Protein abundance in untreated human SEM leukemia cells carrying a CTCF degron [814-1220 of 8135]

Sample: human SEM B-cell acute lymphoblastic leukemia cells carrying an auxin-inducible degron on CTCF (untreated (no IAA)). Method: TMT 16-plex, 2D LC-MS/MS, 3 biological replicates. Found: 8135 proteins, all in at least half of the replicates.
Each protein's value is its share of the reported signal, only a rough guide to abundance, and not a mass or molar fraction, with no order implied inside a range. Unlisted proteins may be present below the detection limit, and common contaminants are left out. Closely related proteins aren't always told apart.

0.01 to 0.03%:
A0A096LPI6 (Utp12 domain-containing protein); ACADVL (Very long-chain specific acyl-CoA dehydrogenase, mitochondrial) [P49748]; ACAT1 (Acetyl-CoA acetyltransferase, mitochondrial) [P24752]; ACAT2 (Acetyl-CoA acetyltransferase, cytosolic) [Q9BWD1]; ACO2 (Aconitate hydratase, mitochondrial) [A2A274]; ACTR1A (Alpha-centractin) [P61163]; ACTR1B (Beta-centractin) [P42025]; ADAR (Double-stranded RNA-specific adenosine deaminase) [P55265]; ADO (2-aminoethanethiol dioxygenase) [Q96SZ5]; ADSL (Adenylosuccinate lyase) [P30566]; AFG3L2 (Mitochondrial inner membrane m-AAA protease component AFG3L2) [Q9Y4W6]; AIFM1 (Apoptosis-inducing factor 1, mitochondrial) [O95831]; ALYREF (THO complex subunit 4) [Q86V81]; ANKH_14871580_75aa_1; ANXA11 (Annexin A11) [P50995].
AP1M1 (AP-1 complex subunit mu-1) [Q9BXS5]; APRT (Adenine phosphoribosyltransferase) [P07741]; ARCN1 (Coatomer subunit delta) [P48444]; ARHGAP25 (Rho GTPase-activating protein 25) [P42331]; ARHGAP45 (Rho GTPase-activating protein 45) [Q92619]; ARHGEF1 (Rho guanine nucleotide exchange factor 1) [Q92888]; ARHGEF2 (Rho guanine nucleotide exchange factor 2) [Q92974]; ASF1B (Histone chaperone ASF1B) [Q9NVP2]; ATAD3A (ATPase family AAA domain-containing protein 3A) [Q9NVI7]; ATG2B_96829561_36aa; ATG4B (Cysteine protease ATG4B) [Q9Y4P1]; ATL3 (Atlastin-3) [Q6DD88]; ATP2A2 (Sarcoplasmic/endoplasmic reticulum calcium ATPase 2) [P16615]; ATP5F1C (ATP synthase F(1) complex subunit gamma, mitochondrial) [P36542]; ATP5PB (ATP synthase peripheral stalk subunit b, mitochondrial) [P24539].
ATP6V1E1 (V-type proton ATPase subunit E 1) [P36543]; B2M (Beta-2-microglobulin) [P61769]; B4DHX4 (Rab GDP dissociation inhibitor); B4DKP9 (cDNA FLJ58012, moderately similar to Eukaryotic initiation factor 4A-I); B4DPC0 (cDNA FLJ52713, moderately similar to Mus musculus leucine rich repeat (in FLII) interacting protein 1 (Lrrfip1), mRNA); B4DSY5 (cDNA FLJ50651, highly similar to Histidyl-tRNA synthetase homolog); B4DYR6 (cDNA FLJ56381, highly similar to Dynamin-1-like protein); B7Z5V0 (cDNA FLJ53647, highly similar to Four and a half LIM domains protein 1); BAG2 (BAG family molecular chaperone regulator 2) [O95816]; BAZ1A (Bromodomain adjacent to zinc finger domain protein 1A) [Q9NRL2]; BCAS2 (Pre-mRNA-splicing factor SPF27) [O75934]; BLMH (Bleomycin hydrolase) [Q13867]; BRIX1 (Ribosome biogenesis protein BRX1 homolog) [Q8TDN6]; BSG (Basigin) [P35613]; BTF3 (Transcription factor BTF3) [P20290].
BTF3L4 (Transcription factor BTF3 homolog 4) [Q96K17]; CAD (Multifunctional protein CAD) [P27708]; CAPG (Macrophage-capping protein) [P40121]; CAPN1 (Calpain-1 catalytic subunit) [P07384]; CAPNS1 (Calpain small subunit 1) [P04632]; CAPRIN1 (Caprin-1) [Q14444]; CBR1 (Carbonyl reductase [NADPH] 1) [P16152]; CD22 (B-cell receptor CD22) [P20273]; CDC42 (Cell division control protein 42 homolog) [P60953]; CDC5L (Cell division cycle 5-like protein) [Q99459]; CEP295 (Centrosomal protein of 295 kDa) [Q9C0D2]; CHCHD2P9 (Putative coiled-coil-helix-coiled-coil-helix domain-containing protein CHCHD2P9, mitochondrial) [Q5T1J5]; CHEK2 (Serine/threonine-protein kinase Chk2) [O96017]; CHMP2A_59066247_38aa; CHMP4A (Charged multivesicular body protein 4a) [Q9BY43].
CHORDC1 (Cysteine and histidine-rich domain-containing protein 1) [Q9UHD1]; CKAP4 (Cytoskeleton-associated protein 4) [Q07065]; CLTA (Clathrin light chain A) [P09496]; CLTCL1 (Clathrin heavy chain 2) [P53675]; CMPK1 (UMP-CMP kinase) [P30085]; CNOT1 (CCR4-NOT transcription complex subunit 1) [A5YKK6]; COPB1 (Coatomer subunit beta) [P53618]; COPB2 (Coatomer subunit beta') [P35606]; COPG2 (Coatomer subunit gamma-2) [Q9UBF2]; COPS4 (COP9 signalosome complex subunit 4) [Q9BT78]; CORO1B (Coronin-1B) [Q9BR76]; CPSF6 (Cleavage and polyadenylation specificity factor subunit 6) [Q16630]; CREBZF (CREB/ATF bZIP transcription factor) [Q9NS37]; CRIP1 (Cysteine-rich protein 1) [P50238]; CROCC (Rootletin) [Q5TZA2].
CSDE1 (Cold shock domain-containing protein E1) [O75534]; CYB5R3 (NADH-cytochrome b5 reductase 3) [P00387]; DAP (Death-associated protein 1) [P51397]; DARS2 (Aspartate--tRNA ligase, mitochondrial) [Q6PI48]; DCTN1 (Dynactin subunit 1) [Q14203]; DCTPP1 (dCTP pyrophosphatase 1) [Q9H773]; DCXR (L-xylulose reductase) [Q7Z4W1]; DDX18 (ATP-dependent RNA helicase DDX18) [Q9NVP1]; DDX19A (ATP-dependent RNA helicase DDX19A) [Q9NUU7]; DDX19B (ATP-dependent RNA helicase DDX19B) [Q9UMR2]; DDX46 (Probable ATP-dependent RNA helicase DDX46) [Q7L014]; DHCR24 (Delta(24)-sterol reductase) [Q15392]; DKFZp547H1810 (Microtubule-associated protein) [Q8NDS5]; DNAJC11 (DnaJ homolog subfamily C member 11) [Q9NVH1]; DNAJC7 (DnaJ homolog subfamily C member 7) [Q99615].
DNAJC8 (DnaJ homolog subfamily C member 8) [O75937]; DNM1 (Dynamin-1) [Q05193]; DNM1L (Dynamin 1-like, isoform CRA_c) [D3DUW5]; DNM2 (Dynamin-2) [P50570]; DNM3 (Dynamin-3) [Q9UQ16]; DNMT1 (DNA (cytosine-5)-methyltransferase 1) [P26358]; DOCK2 (Dedicator of cytokinesis protein 2) [Q92608]; DTYMK (Thymidylate kinase) [P23919]; DYNC1I2 (Cytoplasmic dynein 1 intermediate chain 2) [Q13409]; DYNC1LI1 (Cytoplasmic dynein 1 light intermediate chain 1) [Q9Y6G9]; ECH1 (Delta(3,5)-Delta(2,4)-dienoyl-CoA isomerase, mitochondrial) [Q13011]; EFHD2 (EF-hand domain-containing protein D2) [Q96C19]; EIF2B1 (Translation initiation factor eIF2B subunit alpha) [Q14232]; EIF2S1 (Eukaryotic translation initiation factor 2 subunit 1) [P05198]; EIF3F (Eukaryotic translation initiation factor 3 subunit F) [O00303].
EIF3G (Eukaryotic translation initiation factor 3 subunit G) [K7ER90]; EIF3I (Eukaryotic translation initiation factor 3 subunit I) [Q13347]; EIF4A1 (Eukaryotic initiation factor 4A-I) [P60842]; EIF4G2 (Eukaryotic translation initiation factor 4 gamma 2) [P78344]; ELOC (Elongin-C) [Q15369]; ENSA (Alpha-endosulfine) [Q5T5H1]; EPB41L2 (Band 4.1-like protein 2) [O43491]; ERG (Transcriptional regulator ERG) [P11308]; ESYT1 (Extended synaptotagmin-1) [Q9BSJ8]; EXOSC10 (Exosome complex component 10) [Q01780]; FAM98B (Protein FAM98B) [Q52LJ0]; FANCI (Fanconi anemia group I protein) [Q9NVI1]; FERMT3 (Fermitin family homolog 3) [Q86UX7]; FHL1 (Four and a half LIM domains protein 1) [Q13642]; FKBP5 (Peptidyl-prolyl cis-trans isomerase FKBP5) [Q13451].
FLI1 (Friend leukemia integration 1 transcription factor) [Q01543]; FMC1 (Protein FMC1 homolog) [Q96HJ9]; FRG1 (Protein FRG1) [Q14331]; FSCN1 (Fascin) [Q16658]; FXR1 (RNA-binding protein FXR1) [P51114]; G6PD (Glucose-6-phosphate 1-dehydrogenase) [P11413]; GARS1 (Glycine--tRNA ligase) [P41250]; GART (Trifunctional purine biosynthetic protein adenosine-3) [P22102]; GATD3 (Glutamine amidotransferase-like class 1 domain-containing protein 3, mitochondrial) [P0DPI2]; GCN1 (Stalled ribosome sensor GCN1) [Q92616]; GCN1L1 (GCN1 general control of amino-acid synthesis 1-like 1 (Yeast), isoform CRA_b) [A0A024RBS1]; GDI1 (Rab GDP dissociation inhibitor alpha) [P31150]; GFPT1 (Glutamine--fructose-6-phosphate aminotransferase [isomerizing] 1) [Q06210]; GLOD4 (Glyoxalase domain-containing protein 4) [Q9HC38]; GLRX3 (Glutaredoxin-3) [O76003].
GLUD2 (Glutamate dehydrogenase 2, mitochondrial) [P49448]; GLYR1 (Cytokine-like nuclear factor N-PAC) [Q49A26]; GMPR (GMP reductase 1) [P36959]; GMPR2 (GMP reductase 2) [Q9P2T1]; GORASP2 (Golgi reassembly-stacking protein 2) [Q9H8Y8]; GOT2 (Aspartate aminotransferase, mitochondrial) [P00505]; GRPEL1 (GrpE protein homolog 1, mitochondrial) [Q9HAV7]; GSDMD (Gasdermin-D) [P57764]; GSPT1 (Eukaryotic peptide chain release factor GTP-binding subunit ERF3A) [P15170]; GSPT2 (Eukaryotic peptide chain release factor GTP-binding subunit ERF3B) [Q8IYD1]; GSTP1 (Glutathione S-transferase P) [P09211]; GYG1 (Glycogenin-1) [P46976]; HADHB (Trifunctional enzyme subunit beta, mitochondrial) [P55084]; HARS1 (Histidine--tRNA ligase, cytoplasmic) [P12081]; HARS2 (Histidine--tRNA ligase, mitochondrial) [P49590].
HCFC1 (Host cell factor 1) [P51610]; HDAC1 (Histone deacetylase 1) [Q13547]; HDAC2 (Histone deacetylase 2) [Q92769]; HDGFL2 (Hepatoma-derived growth factor-related protein 2) [Q7Z4V5]; HDLBP (Vigilin) [Q00341]; HEATR1 (HEAT repeat-containing protein 1) [Q9H583]; HGS (Hepatocyte growth factor-regulated tyrosine kinase substrate) [O14964]; HINFP_118997654_133aa; HINT1 (Adenosine 5'-monophosphoramidase HINT1) [P49773]; HK1 (Hexokinase-1) [P19367]; HK2 (Hexokinase-2) [P52789]; HLA-B (HLA class I histocompatibility antigen, B alpha chain) [P01889]; HLA-DRB1 (HLA class II histocompatibility antigen, DRB1 beta chain) [P01911]; HMGCS1 (Hydroxymethylglutaryl-CoA synthase, cytoplasmic) [Q01581]; HMGN5 (High mobility group nucleosome-binding domain-containing protein 5) [P82970].
HNRNPH2 (Heterogeneous nuclear ribonucleoprotein H2) [P55795]; I1SRC5 (UBE2L3/KRAS fusion protein); IDH3A (Isocitrate dehydrogenase [NAD] subunit alpha, mitochondrial) [P50213]; IGF2BP3 (Insulin-like growth factor 2 mRNA-binding protein 3) [O00425]; IKZF5_124768301_40aa; IPO7 (Importin-7) [O95373]; KDM1A (Lysine-specific histone demethylase 1A) [O60341]; KIF11 (Kinesin-like protein KIF11) [P52732]; KIF2A (Kinesin-like protein KIF2A) [O00139]; KIF5B (Kinesin-1 heavy chain) [P33176]; KIF5C (Kinesin heavy chain isoform 5C) [O60282]; KPNA3 (Importin subunit alpha-4) [O00505]; KPNA4 (Importin subunit alpha-3) [O00629]; LARP1 (La-related protein 1) [Q6PKG0]; LBR (Delta(14)-sterol reductase LBR) [Q14739].
LINC-PCCA-3_100738603_29aa; LINC00982_2984574_114aa; LMAN1 (Protein ERGIC-53) [P49257]; LOC392896 (Similar to Splicing factor, arginine/serine-rich, 46kD) [A4D2F6]; LPCAT1 (Lysophosphatidylcholine acyltransferase 1) [Q8NF37]; LRRC59 (Leucine-rich repeat-containing protein 59) [Q96AG4]; LSAMP_116163886_341aa; LSM14A (Protein LSM14 homolog A) [Q8ND56]; LTA4H (Leukotriene A-4 hydrolase) [P09960]; LUC7L (Putative RNA-binding protein Luc7-like 1) [Q9NQ29]; LUC7L2 (Putative RNA-binding protein Luc7-like 2) [Q9Y383]; LUC7L3 (Luc7-like protein 3) [O95232]; LYPLA1 (Acyl-protein thioesterase 1) [O75608]; MAD2L1 (Mitotic spindle assembly checkpoint protein MAD2A) [Q13257]; MAGOHB (Protein mago nashi homolog 2) [Q96A72].
MAT2B (Methionine adenosyltransferase 2 subunit beta) [Q9NZL9]; MDC1 (Mediator of DNA damage checkpoint protein 1) [Q14676]; ME2 (NAD-dependent malic enzyme, mitochondrial) [P23368]; ME3 (NADP-dependent malic enzyme, mitochondrial) [Q16798]; MKI67 (Proliferation marker protein Ki-67) [P46013]; MOB1A (MOB kinase activator 1A) [Q9H8S9]; MRE11 (Double-strand break repair protein MRE11) [P49959]; MRPL53 (Large ribosomal subunit protein mL53) [Q96EL3]; MTA1 (Metastasis-associated protein MTA1) [Q13330]; MTA3 (Metastasis-associated protein MTA3) [Q9BTC8]; MTAP (S-methyl-5'-thioadenosine phosphorylase) [Q13126]; MTREX (Exosome RNA helicase MTR4) [P42285]; MX2 (Interferon-induced GTP-binding protein Mx2) [P20592]; N4BP2 (NEDD4-binding protein 2) [Q86UW6]; N4BP2L1 (NEDD4-binding protein 2-like 1) [Q5TBK1].
N4BP2L2 (NEDD4-binding protein 2-like 2) [Q92802]; NAA10 (N-alpha-acetyltransferase 10) [P41227]; NAP1L4 (NAP1L4/NUTM1D fusion protein) [A0A2U9QGI0]; NAT10 (RNA cytidine acetyltransferase) [Q9H0A0]; NCAPD2 (Condensin complex subunit 1) [Q15021]; NDUFA4 (Cytochrome c oxidase subunit NDUFA4) [O00483]; NDUFA9 (NADH dehydrogenase [ubiquinone] 1 alpha subcomplex subunit 9, mitochondrial) [Q16795]; NDUFAF2 (NADH dehydrogenase [ubiquinone] 1 alpha subcomplex assembly factor 2) [Q8N183]; NDUFV2 (NADH dehydrogenase [ubiquinone] flavoprotein 2, mitochondrial) [P19404]; NELFB (Negative elongation factor B) [Q8WX92]; NOC4L (Nucleolar complex protein 4 homolog) [Q9BVI4]; NOMO1 (BOS complex subunit NOMO1) [Q15155]; NOMO2 (BOS complex subunit NOMO2) [Q5JPE7]; NOMO3 (BOS complex subunit NOMO3) [P69849]; NOP14 (Nucleolar protein 14) [P78316].
NOP56 (Nucleolar protein 56) [O00567]; NOP58 (Nucleolar protein 58) [Q9Y2X3]; NPEPPS (Puromycin-sensitive aminopeptidase) [P55786]; NUCB2 (Nucleobindin-2) [P80303]; NUP155 (Nuclear pore complex protein Nup155) [O75694]; NUP50 (Nuclear pore complex protein Nup50) [Q9UKX7]; NUP62 (Nuclear pore glycoprotein p62) [P37198]; NUSAP1 (Nucleolar and spindle-associated protein 1) [Q9BXS6]; OGA (Protein O-GlcNAcase) [O60502]; PACSIN2 (Protein kinase C and casein kinase substrate in neurons protein 2) [Q9UNF0]; PAFAH1B2 (Platelet-activating factor acetylhydrolase IB subunit alpha2) [P68402]; PAK2 (Serine/threonine-protein kinase PAK 2) [Q13177]; PAM16 (Mitochondrial import inner membrane translocase subunit TIM16) [Q9Y3D7]; PBK (Lymphokine-activated killer T-cell-originated protein kinase) [Q96KB5]; PBRM1 (Protein polybromo-1) [Q86U86].
PCM1 (Pericentriolar material 1 protein) [Q15154]; PDCD11 (Protein RRP5 homolog) [Q14690]; PDCD5 (Programmed cell death protein 5) [O14737]; PDHA2 (Pyruvate dehydrogenase E1 component subunit alpha, testis-specific form, mitochondrial) [P29803]; PDS5A (Sister chromatid cohesion protein PDS5 homolog A) [Q29RF7]; PEBP1 (Phosphatidylethanolamine-binding protein 1) [P30086]; PES1 (Pescadillo homolog) [O00541]; PFAS (Phosphoribosylformylglycinamidine synthase) [O15067]; PHF6 (PHD finger protein 6) [Q8IWS0]; PIP4K2B_36955724_432aa; PLEC (Plectin) [Q15149]; PLPBP (Pyridoxal phosphate homeostasis protein) [O94903]; PMPCB (Mitochondrial-processing peptidase subunit beta) [O75439]; PNP (Purine nucleoside phosphorylase) [P00491]; POLR2B (DNA-directed RNA polymerase II subunit RPB2) [P30876].
PPIF (Peptidyl-prolyl cis-trans isomerase F, mitochondrial) [P30405]; PPIL1 (Peptidyl-prolyl cis-trans isomerase-like 1) [Q9Y3C6]; PPM1G (Protein phosphatase 1G) [O15355]; PPP1CC (Serine/threonine-protein phosphatase PP1-gamma catalytic subunit) [P36873]; PPP1R12A (Protein phosphatase 1 regulatory subunit 12A) [O14974]; PPP1R18 (Phostensin) [Q6NYC8]; PPP2R5C (Serine/threonine-protein phosphatase 2A 56 kDa regulatory subunit gamma isoform) [Q13362]; PRKAR1A (cAMP-dependent protein kinase type I-alpha regulatory subunit) [P10644]; PRMT5 (Protein arginine N-methyltransferase 5) [O14744]; PRP4K (Serine/threonine-protein kinase PRP4 homolog) [Q13523]; PRPF6 (Pre-mRNA-processing factor 6) [O94906]; PRRC1 (Protein PRRC1) [Q96M27]; PRRC2C (Protein PRRC2C) [Q9Y520]; PSAP (Prosaposin) [P07602]; PSMA6 (Proteasome subunit alpha type-6) [P60900].
PSMB1 (Proteasome subunit beta type-1) [P20618]; PSMB2 (Proteasome subunit beta type-2) [P49721]; PSMB7 (Proteasome subunit beta type-7) [Q99436]; PSMC4 (26S proteasome regulatory subunit 6B) [P43686]; PSMC6 (26S proteasome regulatory subunit 10B) [P62333]; PSMD11 (26S proteasome non-ATPase regulatory subunit 11) [O00231]; PSMD2 (26S proteasome non-ATPase regulatory subunit 2) [Q13200]; PSMD4 (26S proteasome non-ATPase regulatory subunit 4) [P55036]; PSMD6 (26S proteasome non-ATPase regulatory subunit 6) [Q15008]; PSME2 (Proteasome activator complex subunit 2) [Q9UL46]; PTPN1 (Tyrosine-protein phosphatase non-receptor type 1) [P18031]; PUF60 (Poly(U)-binding-splicing factor PUF60) [Q9UHX1]; PUM3 (Pumilio homolog 3) [Q15397]; Q6ZP45 (cDNA FLJ26517 fis, clone KDN07769); QARS1 (Glutamine--tRNA ligase) [P47897].
RAB5C (Ras-related protein Rab-5C) [P51148]; RAB6A (Ras-related protein Rab-6A) [P20340]; RAE1 (mRNA export factor RAE1) [P78406]; RANBP3 (Ran-binding protein 3) [Q9H6Z4]; RASAL3 (RAS protein activator like-3) [Q86YV0]; RBM10 (RNA-binding protein 10) [P98175]; RBM15 (RNA-binding protein 15) [Q96T37]; RBM25 (RNA-binding protein 25) [P49756]; RBM5 (RNA-binding protein 5) [P52756]; RBM8A (RNA-binding protein 8A) [Q9Y5S9]; RIF1 (Telomere-associated protein RIF1) [Q5UIP0]; RNH1 (Ribonuclease inhibitor) [P13489]; ROCK2 (Rho-associated protein kinase 2) [O75116]; RPA1 (Replication protein A 70 kDa DNA-binding subunit) [P27694]; RPF2 (Ribosome production factor 2 homolog) [Q9H7B2].
RPL22 (Large ribosomal subunit protein eL22) [P35268]; RPL22L1 (Ribosomal protein eL22-like) [Q6P5R6]; RPLP2 (Large ribosomal subunit protein P2) [P05387]; RPS20 (Small ribosomal subunit protein uS10) [P60866]; RRM1 (Ribonucleoside-diphosphate reductase large subunit) [P23921]; RRM2 (Ribonucleoside-diphosphate reductase subunit M2) [P31350]; RRM2B (Ribonucleoside-diphosphate reductase subunit M2 B) [Q7LG56]; RRP15 (RRP15-like protein) [Q9Y3B9]; RRP1B (Ribosomal RNA processing protein 1 homolog B) [Q14684]; RTF1 (RNA polymerase-associated protein RTF1 homolog) [Q92541]; RUVBL2 (RuvB-like 2) [Q9Y230]; S100A10 (Protein S100-A10) [P60903]; SAFB (Scaffold attachment factor B1) [Q15424]; SART1 (U4/U6.U5 tri-snRNP-associated protein 1) [O43290]; SART3 (Spliceosome associated factor 3, U4/U6 recycling protein) [Q15020].
SASH3 (SAM and SH3 domain-containing protein 3) [O75995]; SATB1 (DNA-binding protein SATB1) [Q01826]; SCP2 (Sterol carrier protein 2) [P22307]; SDHA (Succinate dehydrogenase [ubiquinone] flavoprotein subunit, mitochondrial) [P31040]; SEC13 (Protein SEC13 homolog) [P55735]; SEC63 (Translocation protein SEC63 homolog) [Q9UGP8]; SEPTIN2 (Septin-2) [Q15019]; SERPINH1 (Serpin H1) [P50454]; SF3A2 (Splicing factor 3A subunit 2) [Q15428]; SF3B3 (Splicing factor 3B subunit 3) [Q15393]; SF3B6 (Splicing factor 3B subunit 6) [Q9Y3B4]; SFXN1 (Sideroflexin-1) [Q9H9B4]; SH3GL1 (Endophilin-A2) [Q99961]; SIN3A (Paired amphipathic helix protein Sin3a) [Q96ST3]; SLC16A1 (Monocarboxylate transporter 1) [P53985].
SLTM (SAFB-like transcription modulator) [Q9NWH9]; SMAD4 (Mothers against decapentaplegic homolog 4) [Q13485]; SMARCA5 (SWI/SNF-related matrix-associated actin-dependent regulator of chromatin subfamily A member 5) [O60264]; SMARCC2 (SWI/SNF complex subunit SMARCC2) [Q8TAQ2]; SMARCE1 (SWI/SNF-related matrix-associated actin-dependent regulator of chromatin subfamily E member 1) [Q969G3]; SMCHD1 (Structural maintenance of chromosomes flexible hinge domain-containing protein 1) [A6NHR9]; SNCA (Alpha-synuclein) [P37840]; SNRPB2 (U2 small nuclear ribonucleoprotein B'') [P08579]; SNX2 (Sorting nexin-2) [O60749]; SOD2 (Superoxide dismutase [Mn], mitochondrial) [P04179]; SORD (Sorbitol dehydrogenase) [Q00796]; SPCS2 (Signal peptidase complex subunit 2) [Q15005]; SPTBN2 (Spectrin beta chain, non-erythrocytic 2) [O15020]; SPTLC2 (Serine palmitoyltransferase 2) [O15270]; SRP68 (Signal recognition particle subunit SRP68) [Q9UHB9].
SRP72 (Signal recognition particle subunit SRP72) [O76094]; SRRM2 (Serine/arginine repetitive matrix protein 2) [Q9UQ35]; SRRT (Serrate RNA effector molecule homolog) [Q9BXP5]; SRSF5 (Serine/arginine-rich splicing factor 5) [Q13243]; SSR1 (Translocon-associated protein subunit alpha) [P43307]; SSR3 (Translocon-associated protein subunit gamma) [Q9UNL2]; STAG2 (Cohesin subunit SA-2) [Q8N3U4]; STK24 (Serine/threonine-protein kinase 24) [Q9Y6E0]; STK39 (Serine threonine kinase 39 isoform D) [X5D7P8]; STRBP (Spermatid perinuclear RNA-binding protein) [Q96SI9]; STT3A (Dolichyl-diphosphooligosaccharide--protein glycosyltransferase subunit STT3A) [P46977]; STT3B (Dolichyl-diphosphooligosaccharide--protein glycosyltransferase subunit STT3B) [Q8TCJ2]; STXBP3 (Syntaxin-binding protein 3) [O00186]; SUCLA2 (Succinate--CoA ligase [ADP-forming] subunit beta, mitochondrial) [Q9P2R7]; SUCLG1 (Succinate--CoA ligase [ADP/GDP-forming] subunit alpha, mitochondrial) [P53597].
SWAP70 (Switch-associated protein 70) [Q9UH65]; TBCB (Tubulin-folding cofactor B) [Q99426]; TBL1XR1 (F-box-like/WD repeat-containing protein TBL1XR1) [Q9BZK7]; TFRC (Transferrin receptor protein 1) [P02786]; THOC2 (THO complex subunit 2) [Q8NI27]; THOC3 (THO complex subunit 3) [Q96J01]; THOP1 (Thimet oligopeptidase) [P52888]; TMEM109 (Voltage-gated monoatomic cation channel TMEM109) [Q9BVC6]; TOMM34 (Mitochondrial import receptor subunit TOM34) [Q15785]; TOP1MT (DNA topoisomerase I, mitochondrial) [Q969P6]; TPP2 (Tripeptidyl-peptidase 2) [P29144]; TPX2 (Targeting protein for Xklp2) [Q9ULW0]; TRA2A (Transformer-2 protein homolog alpha) [Q13595]; TRAM1 (Translocating chain-associated membrane protein 1) [Q15629]; TRIM25 (E3 ubiquitin/ISG15 ligase TRIM25) [Q14258].
TWF2 (Twinfilin-2) [Q6IBS0]; U2AF1 (Splicing factor U2AF 35 kDa subunit) [Q01081]; UBA6 (Ubiquitin-like modifier-activating enzyme 6) [A0AVT1]; UBAP2L (Ubiquitin-associated protein 2-like) [Q14157]; UBE2E1 (Ubiquitin-conjugating enzyme E2 E1) [P51965]; UBE2V1 (Ubiquitin-conjugating enzyme E2 variant 1) [Q13404]; UBE2V2 (Ubiquitin-conjugating enzyme E2 variant 2) [Q15819]; UBLCP1 (Ubiquitin-like domain-containing CTD phosphatase 1) [Q8WVY7]; UFD1 (Ubiquitin recognition factor in ER-associated degradation protein 1) [Q92890]; UPF1 (Regulator of nonsense transcripts 1) [Q92900]; UQCRB (Cytochrome b-c1 complex subunit 7) [P14927]; UQCRQ (Cytochrome b-c1 complex subunit 8) [O14949]; USP10 (Ubiquitin carboxyl-terminal hydrolase 10) [Q14694]; USP39 (Ubiquitin carboxyl-terminal hydrolase 39) [Q53GS9]; USP5 (Ubiquitin carboxyl-terminal hydrolase 5) [P45974].
USP7 (Ubiquitin carboxyl-terminal hydrolase 7) [Q93009]; UVRAG (UV radiation resistance-associated gene protein) [Q9P2Y5]; VAPB (Vesicle-associated membrane protein-associated protein B/C) [O95292]; VBP1 (Prefoldin subunit 3) [P61758]; VPS13C (Intermembrane lipid transfer protein VPS13C) [Q709C8]; VPS35 (Vacuolar protein sorting-associated protein 35) [Q96QK1]; WASF2 (Actin-binding protein WASF2) [Q9Y6W5]; WDR11 (WD repeat-containing protein 11) [Q9BZH6]; XPO1 (Exportin-1) [O14980]; YARS1 (Tyrosine--tRNA ligase, cytoplasmic) [P54577]; YBX3 (Y-box-binding protein 3) [P16989]; YLPM1 (YLP motif-containing protein 1) [P49750]; ZC3H15 (Zinc finger CCCH domain-containing protein 15) [Q8WU90]; ZC3H8_113012557_56aa; ZFR (Zinc finger RNA-binding protein) [Q96KR1].
ZNF806 (Zinc finger protein 806) [P0C7X5]; ZYX (Zyxin) [Q15942].